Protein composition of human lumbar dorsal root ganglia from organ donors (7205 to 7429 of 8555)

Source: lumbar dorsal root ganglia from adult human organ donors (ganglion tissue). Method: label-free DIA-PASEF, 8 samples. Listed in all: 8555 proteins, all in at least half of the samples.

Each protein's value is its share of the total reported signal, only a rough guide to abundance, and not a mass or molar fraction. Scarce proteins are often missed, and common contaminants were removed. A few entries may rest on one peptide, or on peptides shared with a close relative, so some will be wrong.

| Symbol | Description | Share (ppm) | Detected in |
| --- | --- | --- | --- |
| POLG | DNA polymerase subunit gamma-1 | 6.5 | 8/8 |
| PLEKHG5 | Pleckstrin homology domain-containing family G member 5 | 6.5 | 8/8 |
| MCRS1 | Microspherule protein 1 | 6.5 | 8/8 |
| PRORP | Mitochondrial ribonuclease P catalytic subunit | 6.5 | 8/8 |
| COQ3 | Ubiquinone biosynthesis O-methyltransferase, mitochondrial | 6.5 | 8/8 |
| AFAP1 | Actin filament-associated protein 1 | 6.5 | 8/8 |
| SPRY4 | Protein sprouty homolog 4 | 6.5 | 8/8 |
| UBP1 | Upstream-binding protein 1 | 6.5 | 8/8 |
| POLR1E | DNA-directed RNA polymerase I subunit RPA49 | 6.5 | 8/8 |
| TDRD3 | Tudor domain-containing protein 3 | 6.5 | 8/8 |
| PRAM1 | PML-RARA-regulated adapter molecule 1 | 6.5 | 8/8 |
| NSMAF | Protein FAN | 6.5 | 8/8 |
| SMC5 | Structural maintenance of chromosomes protein 5 | 6.5 | 8/8 |
| CCDC61 | Centrosomal protein CCDC61 | 6.5 | 8/8 |
| PDSS2 | All trans-polyprenyl-diphosphate synthase PDSS2 | 6.5 | 8/8 |
| DNTTIP1 | Deoxynucleotidyltransferase terminal-interacting protein 1 | 6.5 | 8/8 |
| SVEP1 | Sushi, von Willebrand factor type A, EGF and pentraxin domain-containing protein 1 | 6.5 | 8/8 |
| TRIM32 | E3 ubiquitin-protein ligase TRIM32 | 6.5 | 8/8 |
| ADCY6 | Adenylate cyclase type 6 | 6.5 | 8/8 |
| LCN2 | Neutrophil gelatinase-associated lipocalin | 6.5 | 8/8 |
| WWC2 | Protein WWC2 | 6.4 | 7/8 |
| ARHGAP15 | Rho GTPase-activating protein 15 | 6.4 | 8/8 |
| ROR1 | Inactive tyrosine-protein kinase transmembrane receptor ROR1 | 6.4 | 8/8 |
| ADAMTSL2 | ADAMTS-like protein 2 | 6.4 | 8/8 |
| SLC9B2 | Sodium/hydrogen exchanger 9B2 | 6.4 | 8/8 |
| EXTL3 | Exostosin-like 3 | 6.4 | 8/8 |
| NPDC1 | Neural proliferation differentiation and control protein 1 | 6.4 | 8/8 |
| KRT19 | Keratin, type I cytoskeletal 19 | 6.4 | 8/8 |
| STEEP1 | STING ER exit protein | 6.4 | 8/8 |
| BBX | HMG box transcription factor BBX | 6.4 | 8/8 |
| PIK3AP1 | Phosphoinositide 3-kinase adapter protein 1 | 6.4 | 8/8 |
| TACC2 | Transforming acidic coiled-coil-containing protein 2 | 6.4 | 8/8 |
| SLC25A32 | Solute carrier family 25 member 32 | 6.4 | 8/8 |
| USP34 | Ubiquitin carboxyl-terminal hydrolase 34 | 6.4 | 8/8 |
| KDR | Vascular endothelial growth factor receptor 2 | 6.4 | 8/8 |
| ACD | Adrenocortical dysplasia protein homolog | 6.4 | 8/8 |
| NBEA | Neurobeachin | 6.4 | 8/8 |
| FHIP1B | FHF complex subunit HOOK-interacting protein 1B | 6.4 | 8/8 |
| MTRR | Methionine synthase reductase | 6.4 | 8/8 |
| SUGCT | Succinyl-CoA:glutarate CoA-transferase | 6.4 | 8/8 |
| ZFAND6 | AN1-type zinc finger protein 6 | 6.4 | 7/8 |
| JAG1 | Protein jagged-1 | 6.4 | 8/8 |
| SCAF8 | SR-related and CTD-associated factor 8 | 6.4 | 8/8 |
| SMIM12 | Small integral membrane protein 12 | 6.4 | 8/8 |
| TNK2 | Activated CDC42 kinase 1 | 6.4 | 8/8 |
| BCO2 | Carotenoid-cleaving dioxygenase, mitochondrial | 6.4 | 8/8 |
| LILRB4 | Leukocyte immunoglobulin-like receptor subfamily B member 4 | 6.3 | 8/8 |
| MPV17L2 | Mpv17-like protein 2 | 6.3 | 7/8 |
| PTPRU | Receptor-type tyrosine-protein phosphatase U | 6.3 | 8/8 |
| PID1 | PTB-containing, cubilin and LRP1-interacting protein | 6.3 | 8/8 |
| NAIP | Baculoviral IAP repeat-containing protein 1 | 6.3 | 8/8 |
| BNIP2 | BCL2/adenovirus E1B 19 kDa protein-interacting protein 2 | 6.3 | 8/8 |
| DOK3 | Docking protein 3 | 6.3 | 8/8 |
| NEU3 | Sialidase-3 | 6.3 | 8/8 |
| RNASE1 | Ribonuclease pancreatic | 6.3 | 8/8 |
| JOSD2 | Josephin-2 | 6.3 | 8/8 |
| NCOA4 | Nuclear receptor coactivator 4 | 6.3 | 7/8 |
| ANKRD16 | Ankyrin repeat domain-containing protein 16 | 6.3 | 8/8 |
| MED24 | Mediator of RNA polymerase II transcription subunit 24 | 6.3 | 8/8 |
| MAGEE1 | Melanoma-associated antigen E1 | 6.3 | 8/8 |
| FGL1 | Fibrinogen-like protein 1 | 6.3 | 8/8 |
| LYRM7 | Complex III assembly factor LYRM7 | 6.3 | 8/8 |
| ZNF24 | Zinc finger protein 24 | 6.3 | 8/8 |
| CTU1 | Cytoplasmic tRNA 2-thiolation protein 1 | 6.3 | 7/8 |
| USP54 | Ubiquitin carboxyl-terminal hydrolase 54 | 6.3 | 8/8 |
| PSTPIP1 | Proline-serine-threonine phosphatase-interacting protein 1 | 6.3 | 8/8 |
| GNG12 | Guanine nucleotide-binding protein G(I)/G(S)/G(O) subunit gamma-12 | 6.3 | 8/8 |
| CHST3 | Carbohydrate sulfotransferase 3 | 6.3 | 8/8 |
| PATJ | InaD-like protein | 6.3 | 8/8 |
| CTRB1 | Chymotrypsinogen B | 6.3 | 6/8 |
| SH3BP1 | SH3 domain-binding protein 1 | 6.3 | 8/8 |
| DGKI | Diacylglycerol kinase iota | 6.3 | 8/8 |
| SMIM4 |  | 6.2 | 8/8 |
| EPN3 | Epsin-3 | 6.2 | 8/8 |
| INPP5B | Type II inositol 1,4,5-trisphosphate 5-phosphatase | 6.2 | 8/8 |
| INTS8 | Integrator complex subunit 8 | 6.2 | 8/8 |
| ARHGAP21 | Rho GTPase-activating protein 21 | 6.2 | 8/8 |
| PCSK1N | ProSAAS | 6.2 | 8/8 |
| UNG | Uracil-DNA glycosylase | 6.2 | 8/8 |
| RYBP | RING1 and YY1-binding protein | 6.2 | 8/8 |
| STXBP4 | Syntaxin-binding protein 4 | 6.2 | 8/8 |
| PFDN6 | Prefoldin subunit 6 | 6.2 | 6/8 |
| IGLV3-9 | Immunoglobulin lambda variable 3-9 | 6.2 | 6/8 |
| RPUSD3 | Mitochondrial mRNA pseudouridine synthase RPUSD3 | 6.2 | 8/8 |
| SCG2 | Secretogranin-2 | 6.2 | 8/8 |
| HACL1 | 2-hydroxyacyl-CoA lyase 1 | 6.2 | 7/8 |
| ACTR5 | Actin-related protein 5 | 6.2 | 8/8 |
| ERMN | Ermin | 6.2 | 8/8 |
| OTUD7A | OTU domain-containing protein 7A | 6.2 | 8/8 |
| CABLES1 | CDK5 and ABL1 enzyme substrate 1 | 6.2 | 8/8 |
| DNAJC21 | DnaJ homolog subfamily C member 21 | 6.2 | 8/8 |
| ATP11C | Phospholipid-transporting ATPase IG | 6.2 | 8/8 |
| SMARCD3 | SWI/SNF-related matrix-associated actin-dependent regulator of chromatin subfamily D member 3 | 6.2 | 8/8 |
| SMPDL3A | Cyclic GMP-AMP phosphodiesterase SMPDL3A | 6.2 | 8/8 |
| LAMP5 | Lysosome-associated membrane glycoprotein 5 | 6.2 | 7/8 |
| TOR3A | Torsin-3A | 6.2 | 8/8 |
| SLC25A30 | Kidney mitochondrial carrier protein 1 | 6.2 | 8/8 |
| EHMT1 | Histone-lysine N-methyltransferase EHMT1 | 6.2 | 8/8 |
| DNAJC19 | Mitochondrial import inner membrane translocase subunit TIM14 | 6.2 | 8/8 |
| AKAP7 |  | 6.2 | 8/8 |
| MRPL33 | Large ribosomal subunit protein bL33m | 6.2 | 8/8 |
| HSBP1 | Heat shock factor-binding protein 1 | 6.1 | 7/8 |
| ACACB | Acetyl-CoA carboxylase 2 | 6.1 | 8/8 |
| ZDHHC2 | Palmitoyltransferase ZDHHC2 | 6.1 | 8/8 |
| PHACTR4 | Phosphatase and actin regulator 4 | 6.1 | 8/8 |
| LRRTM4 | Leucine-rich repeat transmembrane neuronal protein 4 | 6.1 | 8/8 |
| WDFY4 | WD repeat- and FYVE domain-containing protein 4 | 6.1 | 8/8 |
| DIPK1B | Divergent protein kinase domain 1B | 6.1 | 8/8 |
| MON1B | Vacuolar fusion protein MON1 homolog B | 6.1 | 8/8 |
| RGP1 | RAB6A-GEF complex partner protein 2 | 6.1 | 8/8 |
| FAM193A | Protein FAM193A | 6.1 | 8/8 |
| TMEM167B | Protein kish-B | 6.1 | 8/8 |
| TMTC1 | Protein O-mannosyl-transferase TMTC1 | 6.1 | 8/8 |
| MPPE1 | Metallophosphoesterase 1 | 6.1 | 8/8 |
| GLCCI1 | Glucocorticoid-induced transcript 1 protein | 6.1 | 7/8 |
| MYH2 | Myosin-2 | 6.1 | 4/8 |
| PRPF40B | Pre-mRNA-processing factor 40 homolog B | 6.1 | 8/8 |
| MIX23 | Protein MIX23 | 6.1 | 8/8 |
| ORAI1 | Calcium release-activated calcium channel protein 1 | 6.1 | 8/8 |
| DSG2 | Desmoglein-2 | 6.1 | 8/8 |
| PTS | 6-pyruvoyl tetrahydrobiopterin synthase | 6.1 | 8/8 |
| RND3 | Rho-related GTP-binding protein RhoE | 6.1 | 8/8 |
| FAM92A |  | 6.1 | 8/8 |
| PHF10 | PHD finger protein 10 | 6.1 | 8/8 |
| CD48 | CD48 antigen | 6.1 | 8/8 |
| PDE3A | cGMP-inhibited 3',5'-cyclic phosphodiesterase 3A | 6.1 | 8/8 |
| ADCK1 | AarF domain-containing protein kinase 1 | 6.1 | 8/8 |
| POMGNT1 | Protein O-linked-mannose beta-1,2-N-acetylglucosaminyltransferase 1 | 6.1 | 8/8 |
| RNF130 | E3 ubiquitin-protein ligase RNF130 | 6.1 | 8/8 |
| SIRT1 | NAD-dependent protein deacetylase sirtuin-1 | 6.1 | 8/8 |
| INTS4 | Integrator complex subunit 4 | 6.1 | 8/8 |
| CIC | Protein capicua homolog | 6.1 | 8/8 |
| SZT2 | KICSTOR complex protein SZT2 | 6.1 | 8/8 |
| TMC7 | Transmembrane channel-like protein 7 | 6.1 | 8/8 |
| CROCCP3 | Putative ciliary rootlet coiled-coil protein-like 2 protein | 6.1 | 7/8 |
| CCDC28A | Coiled-coil domain-containing protein 28A | 6 | 8/8 |
| RGS12 | Regulator of G-protein signaling 12 | 6 | 8/8 |
| ZNF830 | Zinc finger protein 830 | 6 | 8/8 |
| SEPHS2 | Selenide, water dikinase 2 | 6 | 8/8 |
| WDR55 | WD repeat-containing protein 55 | 6 | 8/8 |
| ADHFE1 | Hydroxyacid-oxoacid transhydrogenase, mitochondrial | 6 | 8/8 |
| GTF2H4 | General transcription factor IIH subunit 4 | 6 | 8/8 |
| ZNF423 | Zinc finger protein 423 | 6 | 5/8 |
| COL8A2 | Collagen alpha-2(VIII) chain | 6 | 8/8 |
| CCDC88B | Coiled-coil domain-containing protein 88B | 6 | 8/8 |
| NECTIN3 | Nectin-3 | 6 | 8/8 |
| SMIM1 | Small integral membrane protein 1 | 6 | 8/8 |
| TTC26 |  | 6 | 8/8 |
| PDE4C | 3',5'-cyclic-AMP phosphodiesterase 4C | 6 | 7/8 |
| MTFP1 | Mitochondrial fission process protein 1 | 6 | 8/8 |
| DICER1 | Endoribonuclease Dicer | 6 | 8/8 |
| ZSCAN18 | Zinc finger and SCAN domain-containing protein 18 | 6 | 8/8 |
| ABL1 | Tyrosine-protein kinase ABL1 | 6 | 8/8 |
| S100A12 | Protein S100-A12 | 6 | 6/8 |
| PRMT3 | Protein arginine N-methyltransferase 3 | 6 | 8/8 |
| ZNF384 | Zinc finger protein 384 | 6 | 8/8 |
| YPEL5 | Protein yippee-like 5 | 6 | 8/8 |
| SLC49A4 | Solute carrier family 49 member 4 | 6 | 8/8 |
| RBM15B | Putative RNA-binding protein 15B | 6 | 8/8 |
| CDK12 | Cyclin-dependent kinase 12 | 6 | 8/8 |
| ALKBH4 | Alpha-ketoglutarate-dependent dioxygenase alkB homolog 4 | 6 | 8/8 |
| RERG | Ras-related and estrogen-regulated growth inhibitor | 6 | 8/8 |
| LTBP3 | Latent-transforming growth factor beta-binding protein 3 | 5.9 | 8/8 |
| SYF2 | Pre-mRNA-splicing factor SYF2 | 5.9 | 8/8 |
| GRAMD2B | GRAM domain-containing protein 2B | 5.9 | 8/8 |
| GPR180 | Integral membrane protein GPR180 | 5.9 | 8/8 |
| CNNM4 | Metal transporter CNNM4 | 5.9 | 8/8 |
| CPT1C | Palmitoyl thioesterase CPT1C | 5.9 | 8/8 |
| IGF2BP3 | Insulin-like growth factor 2 mRNA-binding protein 3 | 5.9 | 8/8 |
| ALKBH7 | Alpha-ketoglutarate-dependent dioxygenase alkB homolog 7, mitochondrial | 5.9 | 8/8 |
| ITFG2 | KICSTOR complex protein ITFG2 | 5.9 | 8/8 |
| OVCA2 | Esterase OVCA2 | 5.9 | 8/8 |
| IGHMBP2 | DNA-binding protein SMUBP-2 | 5.9 | 8/8 |
| DUS3L | tRNA-dihydrouridine(47) synthase [NAD(P)(+)]-like | 5.9 | 8/8 |
| CANT1 | Soluble calcium-activated nucleotidase 1 | 5.9 | 8/8 |
| ANKRD22 | Ankyrin repeat domain-containing protein 22 | 5.9 | 8/8 |
| KPTN | KICSTOR complex protein kaptin | 5.9 | 8/8 |
| KCNAB1 | Voltage-gated potassium channel subunit beta-1 | 5.9 | 8/8 |
| LRRC14 | Leucine-rich repeat-containing protein 14 | 5.9 | 8/8 |
| CXADR | Coxsackievirus and adenovirus receptor | 5.9 | 8/8 |
| NANP | N-acylneuraminate-9-phosphatase | 5.9 | 8/8 |
| RHBDD3 | Rhomboid domain-containing protein 3 | 5.9 | 8/8 |
| TEFM | Transcription elongation factor, mitochondrial | 5.9 | 8/8 |
| TAX1BP1 | Tax1-binding protein 1 | 5.9 | 7/8 |
| ATP5PF | ATP synthase peripheral stalk subunit F6, mitochondrial | 5.9 | 8/8 |
| GP6 | Platelet glycoprotein VI | 5.9 | 8/8 |
| SESN3 | Sestrin-3 | 5.9 | 8/8 |
| HCN2 | Potassium/sodium hyperpolarization-activated cyclic nucleotide-gated channel 2 | 5.9 | 8/8 |
| BORCS7 | BLOC-1-related complex subunit 7 | 5.9 | 8/8 |
| FETUB | Fetuin-B | 5.8 | 8/8 |
| TERF1 | Telomeric repeat-binding factor 1 | 5.8 | 8/8 |
| EXOSC3 | Exosome complex component RRP40 | 5.8 | 8/8 |
| JPT1 | Jupiter microtubule associated homolog 1 | 5.8 | 8/8 |
| KIAA1958 | Uncharacterized protein KIAA1958 | 5.8 | 5/8 |
| RBFOX2 | RNA binding protein fox-1 homolog 2 | 5.8 | 8/8 |
| TAB3 | TGF-beta-activated kinase 1 and MAP3K7-binding protein 3 | 5.8 | 8/8 |
| WAC | WW domain-containing adapter protein with coiled-coil | 5.8 | 8/8 |
| PABIR2 | PABIR family member 2 | 5.8 | 6/8 |
| GPRC5C | G-protein coupled receptor family C group 5 member C | 5.8 | 8/8 |
| C9orf72 | Guanine nucleotide exchange factor C9orf72 | 5.8 | 8/8 |
| LENG8 | Leukocyte receptor cluster member 8 | 5.8 | 8/8 |
| HSD17B13 | 17-beta-hydroxysteroid dehydrogenase 13 | 5.8 | 7/8 |
| UGGT2 | UDP-glucose:glycoprotein glucosyltransferase 2 | 5.8 | 8/8 |
| RPL22L1 | Ribosomal protein eL22-like | 5.8 | 8/8 |
| KHK | Ketohexokinase | 5.8 | 8/8 |
| MTO1 | 5-taurinomethyluridine-[tRNA] synthase subunit MTO1, mitochondrial | 5.8 | 8/8 |
| LAT2 | Linker for activation of T-cells family member 2 | 5.8 | 8/8 |
| NSUN5 | 28S rRNA (cytosine-C(5))-methyltransferase | 5.8 | 8/8 |
| FGFR1OP2 | FGFR1 oncogene partner 2 | 5.8 | 8/8 |
| A4GALT | Lactosylceramide 4-alpha-galactosyltransferase | 5.8 | 8/8 |
| TRIM24 | Transcription intermediary factor 1-alpha | 5.8 | 8/8 |
| BBS5 | BBSome complex member BBS5 | 5.8 | 8/8 |
| NADK | NAD kinase | 5.8 | 8/8 |
| PRICKLE2 | Prickle-like protein 2 | 5.8 | 7/8 |
| EVA1C | Protein eva-1 homolog C | 5.8 | 8/8 |
| TLE5 | TLE family member 5 | 5.8 | 8/8 |
| TRIM41 | E3 ubiquitin-protein ligase TRIM41 | 5.8 | 8/8 |
| HOMER2 | Homer protein homolog 2 | 5.8 | 8/8 |
| FUNDC1 | FUN14 domain-containing protein 1 | 5.7 | 8/8 |
| NCAN | Neurocan core protein | 5.7 | 7/8 |
| KIAA1191 | Putative monooxygenase p33MONOX | 5.7 | 8/8 |
| DENND5A | DENN domain-containing protein 5A | 5.7 | 8/8 |
| KCTD18 | BTB/POZ domain-containing protein KCTD18 | 5.7 | 8/8 |
| THBD | Thrombomodulin | 5.7 | 5/8 |
| NLRC4 | NLR family CARD domain-containing protein 4 | 5.7 | 8/8 |